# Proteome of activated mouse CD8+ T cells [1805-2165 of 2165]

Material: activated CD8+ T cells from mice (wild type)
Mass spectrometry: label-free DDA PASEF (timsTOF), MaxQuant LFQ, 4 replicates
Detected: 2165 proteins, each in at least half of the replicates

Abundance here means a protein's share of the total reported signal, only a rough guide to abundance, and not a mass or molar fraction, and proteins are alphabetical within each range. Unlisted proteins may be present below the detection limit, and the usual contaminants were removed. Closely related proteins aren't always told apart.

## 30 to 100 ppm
Gene	Name
Aatf	Protein AATF
Abi1	Abl interactor 1
Acbd3	Golgi resident protein GCP60
Add1	Alpha-adducin
Add3	Gamma-adducin
Aebp2	Zinc finger protein AEBP2
Afg3l2	Mitochondrial inner membrane m-AAA protease component AFG3L2
Ak4	Adenylate kinase 4, mitochondrial
Akt1	RAC-alpha serine/threonine-protein kinase
Alad	Delta-aminolevulinic acid dehydratase
Apool	MICOS complex subunit Mic27
Arhgap45	Rho GTPase-activating protein 45
Arid1a	AT-rich interactive domain-containing protein 1A
Arih1	E3 ubiquitin-protein ligase ARIH1
Arl2	ADP-ribosylation factor-like protein 2
Arl6ip1	ADP-ribosylation factor-like protein 6-interacting protein 1
Atg4b	Cysteine protease ATG4B
Atp6v1h	V-type proton ATPase subunit H
Atrx	Transcriptional regulator ATRX
Baz1b	Tyrosine-protein kinase BAZ1B
Bcap29	B-cell receptor-associated protein 29
Bud31	Protein BUD31 homolog
Cbl	E3 ubiquitin-protein ligase CBL
Cdipt	CDP-diacylglycerol--inositol 3-phosphatidyltransferase
Cdk6	Cyclin-dependent kinase 6
Cdk9	Cyclin-dependent kinase 9
Cetn3	Centrin-3
Clpp	ATP-dependent Clp protease proteolytic subunit, mitochondrial
Coro7	Coronin-7
Cpox	Oxygen-dependent coproporphyrinogen-III oxidase, mitochondrial
Creb1/Atf1	Cyclic AMP-responsive element-binding protein 1
Ctbp1	C-terminal-binding protein 1
Cwc15	Spliceosome-associated protein CWC15 homolog
Dap3	Small ribosomal subunit protein mS29
Dctn4	Dynactin subunit 4
Dcun1d1	DCN1-like protein 1
Ddx20	Probable ATP-dependent RNA helicase DDX20
Def6	Differentially expressed in FDCP 6
Dnmt3a	DNA (cytosine-5)-methyltransferase 3A
Dock11	Dedicator of cytokinesis protein 11
Dtx3l	E3 ubiquitin-protein ligase DTX3L
Dus3l	tRNA-dihydrouridine(47) synthase [NAD(P)(+)]-like
Dync1i2	Cytoplasmic dynein 1 intermediate chain 2
Eea1	Early endosome antigen 1
Elp3	Elongator complex protein 3
Emc1	ER membrane protein complex subunit 1
Eny2	Transcription and mRNA export factor ENY2
Ezh2	Histone-lysine N-methyltransferase EZH2
Fabp5	Fatty acid-binding protein 5
Faf1	FAS-associated factor 1
Fam50a/Fam50b	Protein FAM50A
Flii	Protein flightless-1 homolog
Gcat	2-amino-3-ketobutyrate coenzyme A ligase, mitochondrial
Gigyf2	GRB10-interacting GYF protein 2
Gimap3/Gimap5	GTPase IMAP family member 3
Gmds	GDP-mannose 4,6 dehydratase
Gmppa	Mannose-1-phosphate guanylyltransferase regulatory subunit alpha
Gng12	Guanine nucleotide-binding protein G(I)/G(S)/G(O) subunit gamma-12
Golph3	Golgi phosphoprotein 3
Hddc2	5'-deoxynucleotidase HDDC2
Hirip3	HIRA-interacting protein 3
Hmgn2	Non-histone chromosomal protein HMG-17
Huwe1	E3 ubiquitin-protein ligase HUWE1
Ik	Protein Red
Ilkap	Integrin-linked kinase-associated serine/threonine phosphatase 2C
Inpp1	Inositol polyphosphate 1-phosphatase
Inpp5d	Phosphatidylinositol 3,4,5-trisphosphate 5-phosphatase 1
Irf8	Interferon regulatory factor 8
Itgb1	Integrin beta-1
Itk	Tyrosine-protein kinase ITK/TSK
Kif15	Kinesin-like protein KIF15
Kif2c	Kinesin-like protein KIF2C
Knop1	Lysine-rich nucleolar protein 1
Kri1	Protein KRI1 homolog
Krr1	KRR1 small subunit processome component homolog
Larp4b	La-related protein 4B
Lpcat3	Lysophospholipid acyltransferase 5
Ly9	T-lymphocyte surface antigen Ly-9
Map10	Microtubule-associated protein 10
Mat2b	Methionine adenosyltransferase 2 subunit beta
Metap2	Methionine aminopeptidase 2
Mpdu1	Mannose-P-dolichol utilization defect 1 protein
Mrpl9	Large ribosomal subunit protein bL9m
Mrps21	Small ribosomal subunit protein bS21m
Mrps7	Small ribosomal subunit protein uS7m
Naa40	N-alpha-acetyltransferase 40
Ncbp3	Nuclear cap-binding protein subunit 3
Ncln	BOS complex subunit NCLN
Ncstn	Nicastrin
Ndufb9	NADH dehydrogenase [ubiquinone] 1 beta subcomplex subunit 9
Nfyc	Nuclear transcription factor Y subunit gamma
Ngdn	Neuroguidin
Nipsnap3b	Protein NipSnap homolog 3B
Npepl1	Probable aminopeptidase NPEPL1
Nploc4	Nuclear protein localization protein 4 homolog
Nt5dc1	5'-nucleotidase domain-containing protein 1
Ntmt1	N-terminal Xaa-Pro-Lys N-methyltransferase 1
Oga	Protein O-GlcNAcase
Osbpl9	Oxysterol-binding protein-related protein 9
Pak1ip1	p21-activated protein kinase-interacting protein 1
Parvg	Gamma-parvin
Pbk	Lymphokine-activated killer T-cell-originated protein kinase
Pdhx	Pyruvate dehydrogenase protein X component, mitochondrial
Pex14	Peroxisomal membrane protein PEX14
Pih1d1	PIH1 domain-containing protein 1
Pkn1	Serine/threonine-protein kinase N1
Pmm2	Phosphomannomutase 2
Pola1	DNA polymerase alpha catalytic subunit
Poldip3	Polymerase delta-interacting protein 3
Polr1g	DNA-directed RNA polymerase I subunit RPA34
Polr2b	DNA-directed RNA polymerase II subunit RPB2
Ppan	Suppressor of SWI4 1 homolog
Ppp1r8	Nuclear inhibitor of protein phosphatase 1
Pqbp1	Polyglutamine-binding protein 1
Prf1	Perforin-1
Prim2	DNA primase large subunit
Prkca	Protein kinase C alpha type
Prkch	Protein kinase C eta type
Pstpip1	Proline-serine-threonine phosphatase-interacting protein 1
Ptcd3	Small ribosomal subunit protein mS39
Ptk2b	Protein-tyrosine kinase 2-beta
Pum3	Pumilio homolog 3
Pus10	tRNA pseudouridine synthase Pus10
Pwp1	Periodic tryptophan protein 1 homolog
Pwp2	Periodic tryptophan protein 2 homolog
Rasal3	RAS protein activator like-3
Rassf2/Rassf4	Ras association domain-containing protein 2
Rbm12	RNA-binding protein 12
Rbm28	RNA-binding protein 28
Rbm38/Rbm24	RNA-binding protein 38
Rcl1	RNA 3'-terminal phosphate cyclase-like protein
Rcor1	REST corepressor 1
Rcsd1	CapZ-interacting protein
Rela	Transcription factor p65
Rfc1	Replication factor C subunit 1
Rfc3	Replication factor C subunit 3
Ripk1	Receptor-interacting serine/threonine-protein kinase 1
Ripk3	Receptor-interacting serine/threonine-protein kinase 3
Rpap3	RNA polymerase II-associated protein 3
Rpl7l1	Large ribosomal subunit protein uL30-like 1
Rps6ka3	Ribosomal protein S6 kinase alpha-3
RtcA	RNA 3'-terminal phosphate cyclase
Rtf1	RNA polymerase-associated protein RTF1 homolog
Saal1	Protein SAAL1
Safb2	Scaffold attachment factor B2
Samsn1	SAM domain-containing protein SAMSN-1
Scamp2	Secretory carrier-associated membrane protein 2
Sdf4	45 kDa calcium-binding protein
Selenbp2/Selenbp1	Selenium-binding protein 2
Senp3	Sentrin-specific protease 3
Sh3bgrl3	SH3 domain-binding glutamic acid-rich-like protein 3
Sin3a	Paired amphipathic helix protein Sin3a
Smarcc2	SWI/SNF complex subunit SMARCC2
Snx27	Sorting nexin-27
Snx6	Sorting nexin-6
Srek1	Splicing regulatory glutamine/lysine-rich protein 1
Srsf4	Serine/arginine-rich splicing factor 4
Strn	Striatin
Stxbp2	Syntaxin-binding protein 2
Tbl2	Transducin beta-like protein 2
Thumpd3	tRNA (guanine(6)-N(2))-methyltransferase THUMP3
Tma16	Translation machinery-associated protein 16
Tnfrsf4	Tumor necrosis factor receptor superfamily member 4
Tnfrsf9	Tumor necrosis factor receptor superfamily member 9
Top2b	DNA topoisomerase 2-beta
Tpx2	Targeting protein for Xklp2
Tradd	Tumor necrosis factor receptor type 1-associated DEATH domain protein
Traf1	TNF receptor-associated factor 1
Trip12	E3 ubiquitin-protein ligase TRIP12
Ube2s	Ubiquitin-conjugating enzyme E2 S
Ubr5	E3 ubiquitin-protein ligase UBR5
Uck2	Uridine-cytidine kinase 2
Uhrf1	E3 ubiquitin-protein ligase UHRF1
Usp10	Ubiquitin carboxyl-terminal hydrolase 10
Utp6	U3 small nucleolar RNA-associated protein 6 homolog
Vav1	Proto-oncogene vav
Vma22	Vacuolar ATPase assembly protein VMA22
Wdr46	WD repeat-containing protein 46
Xab2	Pre-mRNA-splicing factor SYF1
Zdhhc20	Palmitoyltransferase ZDHHC20
Zng1	Zinc-regulated GTPase metalloprotein activator 1
Zyx	Zyxin

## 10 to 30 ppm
Gene name	Protein name
Adi1	Acireductone dioxygenase
Adpgk	ADP-dependent glucokinase
Aqr	RNA helicase aquarius
Arfgap2	ADP-ribosylation factor GTPase-activating protein 2
Armc10	Armadillo repeat-containing protein 10
Arrb2	Beta-arrestin-2
Brd2	Bromodomain-containing protein 2
Bud23	18S rRNA (guanine-N(7))-methyltransferase
Bysl	Bystin
Casp6	Caspase-6
Ccdc124	Coiled-coil domain-containing protein 124
Ccdc50	Coiled-coil domain-containing protein 50
Ccz1	Vacuolar fusion protein CCZ1 homolog
Cdc16	Cell division cycle protein 16 homolog
Cdk2	Cyclin-dependent kinase 2
Cdk4	Cyclin-dependent kinase 4
Cers2	Ceramide synthase 2
Cert1	Ceramide transfer protein
Chek1	Serine/threonine-protein kinase Chk1
Ciapin1	Anamorsin
Clip1	CAP-Gly domain-containing linker protein 1
Clpb	Mitochondrial disaggregase
Clpx	ATP-dependent clpX-like chaperone, mitochondrial
Cmtr1	Cap-specific mRNA (nucleoside-2'-O-)-methyltransferase 1
Cr1l	Complement component receptor 1-like protein
Crabp2	Cellular retinoic acid-binding protein 2
Crnkl1	Crooked neck-like protein 1
Csnk1a1	Casein kinase I isoform alpha
Cul4b	Cullin-4B
Dcaf1	DDB1- and CUL4-associated factor 1
Dctpp1	dCTP pyrophosphatase 1
Ddx54	ATP-dependent RNA helicase DDX54
Dhrs4	Dehydrogenase/reductase SDR family member 4
Dnaaf5	Dynein axonemal assembly factor 5
Dnajc3	DnaJ homolog subfamily C member 3
Dph5	Diphthine methyl ester synthase
Dpp4	Dipeptidyl peptidase 4
Eif2s3y	Eukaryotic translation initiation factor 2 subunit 3, Y-linked
Eif4a2	Eukaryotic initiation factor 4A-II
Eif4enif1	Eukaryotic translation initiation factor 4E transporter
Elf1	ETS-related transcription factor Elf-1
Epb41	Protein 4.1
Fli1	Friend leukemia integration 1 transcription factor
Fxr2	RNA-binding protein FXR2
Galk2	N-acetylgalactosamine kinase
Gbp3	Guanylate-binding protein 3
Git2/Git1	ARF GTPase-activating protein GIT2
Gnl2	Nucleolar GTP-binding protein 2
Gyg1	Glycogenin-1
Hadh	Hydroxyacyl-coenzyme A dehydrogenase, mitochondrial
Hectd1	E3 ubiquitin-protein ligase HECTD1
Hibch	3-hydroxyisobutyryl-CoA hydrolase, mitochondrial
Hikeshi	Protein Hikeshi
Htatsf1	17S U2 SnRNP complex component HTATSF1
Incenp	Inner centromere protein
Inpp5b	Type II inositol 1,4,5-trisphosphate 5-phosphatase
Ipcef1	Interactor protein for cytohesin exchange factors 1
Jmjd6	Bifunctional arginine demethylase and lysyl-hydroxylase JMJD6
Kifc1	Kinesin-like protein KIFC1
Klc1/Klc2	Kinesin light chain 1
Kpna6	Importin subunit alpha-7
Ldlr	Low-density lipoprotein receptor
Leo1	RNA polymerase-associated protein LEO1
Macf1	Microtubule-actin cross-linking factor 1, isoforms 1/2/3/4
Map1s	Microtubule-associated protein 1S
Map2k2	Dual specificity mitogen-activated protein kinase kinase 2
Map2k3/Map2k6	Dual specificity mitogen-activated protein kinase kinase 3
Mapre2	Microtubule-associated protein RP/EB family member 2
Mbd2	Methyl-CpG-binding domain protein 2
Mecp2	Methyl-CpG-binding protein 2
Morf4l1	Mortality factor 4-like protein 1
Mrpl1	Large ribosomal subunit protein uL1m
Mrpl19	Large ribosomal subunit protein bL19m
Mrpl23	Large ribosomal subunit protein uL23m
Mrpl27	Large ribosomal subunit protein bL27m
Mrpl44	Large ribosomal subunit protein mL44
Mrps9	Small ribosomal subunit protein uS9m
Mtatp6	ATP synthase F(0) complex subunit a
Mvp	Major vault protein
Mycbp	c-Myc-binding protein
Myd88	Myeloid differentiation primary response protein MyD88
Naa30	N-alpha-acetyltransferase 30
Naxd	ATP-dependent (S)-NAD(P)H-hydrate dehydratase
Ndc1	Nucleoporin NDC1
Ndrg3	Protein NDRG3
Nedd4	E3 ubiquitin-protein ligase NEDD4
Nek7	Serine/threonine-protein kinase Nek7
Nob1	RNA-binding protein NOB1
Noc3l	Nucleolar complex protein 3 homolog
Nol10	Nucleolar protein 10
Nol8	Nucleolar protein 8
Nop9	Nucleolar protein 9
Nrf1	Nuclear respiratory factor 1
Nudcd2	NudC domain-containing protein 2
Osbpl8	Oxysterol-binding protein-related protein 8
Paip2	Polyadenylate-binding protein-interacting protein 2
Pdk1	[Pyruvate dehydrogenase (acetyl-transferring)] kinase isozyme 1, mitochondrial
Pgm3	Phosphoacetylglucosamine mutase
Pgrmc2	Membrane-associated progesterone receptor component 2
Phf10	PHD finger protein 10
Pin1	Peptidyl-prolyl cis-trans isomerase NIMA-interacting 1
Plec	Plectin
Plekha2	Pleckstrin homology domain-containing family A member 2
Ppil4	Peptidyl-prolyl cis-trans isomerase-like 4
Prkag1/Prkag2	5'-AMP-activated protein kinase subunit gamma-1
Psme3ip1	PSME3-interacting protein
Ptprcap	Protein tyrosine phosphatase receptor type C-associated protein
Pyhin1/Ifi214	Pyrin and HIN domain-containing protein 1
Qrich1	Transcriptional regulator QRICH1
Rad50	DNA repair protein RAD50
Rbm19	Probable RNA-binding protein 19
Rbm26	RNA-binding protein 26
Rcn2	Reticulocalbin-2
Rif1	Telomere-associated protein RIF1
Rilpl2	RILP-like protein 2
Rnaseh2b	Ribonuclease H2 subunit B
Rnf20/Rnf40	E3 ubiquitin-protein ligase BRE1A
Sbno1	Protein strawberry notch homolog 1
Scd2	Stearoyl-CoA desaturase 2
Sdad1	Protein SDA1 homolog
Sema4d	Semaphorin-4D
Sh3glb1	Endophilin-B1
Slc29a1	Equilibrative nucleoside transporter 1
Slk	STE20-like serine/threonine-protein kinase
Slx9	Ribosome biogenesis protein SLX9 homolog
Soat1	Sterol O-acyltransferase 1
Sra1	Steroid receptor RNA activator 1
Stk17b	Serine/threonine-protein kinase 17B
Suz12	Polycomb protein Suz12
Tacc3	Transforming acidic coiled-coil-containing protein 3
Taf10	Transcription initiation factor TFIID subunit 10
Tbx21	T-box transcription factor TBX21
Thoc2	THO complex subunit 2
Timm17b	Mitochondrial import inner membrane translocase subunit Tim17-B
Tmem165	Putative divalent cation/proton antiporter TMEM165
Tmem30a	Cell cycle control protein 50A
Trmt1l	tRNA (guanine(27)-N(2))-dimethyltransferase
Trmt6	tRNA (adenine(58)-N(1))-methyltransferase non-catalytic subunit TRM6
Tut1	Speckle targeted PIP5K1A-regulated poly(A) polymerase
Txndc9	Thioredoxin domain-containing protein 9
Uba5	Ubiquitin-like modifier-activating enzyme 5
Ube2c	Ubiquitin-conjugating enzyme E2 C
Ube2r2/Cdc34	Ubiquitin-conjugating enzyme E2 R2
Ubr7	Putative E3 ubiquitin-protein ligase UBR7
Usp9x	Ubiquitin carboxyl-terminal hydrolase 9X
Utp20	Small subunit processome component 20 homolog
Wnk1	Serine/threonine-protein kinase WNK1
Xpo7	Exportin-7
Xrcc6	X-ray repair cross-complementing protein 6
Ylpm1	YLP motif-containing protein 1
Yme1l1	ATP-dependent zinc metalloprotease YME1L1
Yy1/Zfp42/Yy2	Transcriptional repressor protein YY1
Zc3h14	Zinc finger CCCH domain-containing protein 14
Zfp36l2/Zfp36l1	mRNA decay activator protein ZFP36L2
Znf330	Zinc finger protein 330

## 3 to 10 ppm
Gene name	Protein
Baz1a	Bromodomain adjacent to zinc finger domain protein 1A
Bst2	Bone marrow stromal antigen 2
Cdc40	Pre-mRNA-processing factor 17
Cybc1	Cytochrome b-245 chaperone 1
Dhx8	ATP-dependent RNA helicase DHX8
Dnph1	5-hydroxymethyl-dUMP N-hydrolase
Dsp	Desmoplakin
Dstn	Destrin
H1-0	Histone H1.0
Kgd4	Alpha-ketoglutarate dehydrogenase component 4
Ncapd3	Condensin-2 complex subunit D3
Nudcd3	NudC domain-containing protein 3
Pmvk	Phosphomevalonate kinase
Scpep1	Retinoid-inducible serine carboxypeptidase
Snx9	Sorting nexin-9
Surf6	Surfeit locus protein 6
Tubg1/Tubg2	Tubulin gamma-1 chain
Utp25	U3 small nucleolar RNA-associated protein 25 homolog
Vcl	Vinculin
Zc3h11a	Zinc finger CCCH domain-containing protein 11A

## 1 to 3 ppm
Gene	Protein
Cd47	Leukocyte surface antigen CD47
Cdkn1a	Cyclin-dependent kinase inhibitor 1
Map2k4	Dual specificity mitogen-activated protein kinase kinase 4
Phf5a	PHD finger-like domain-containing protein 5A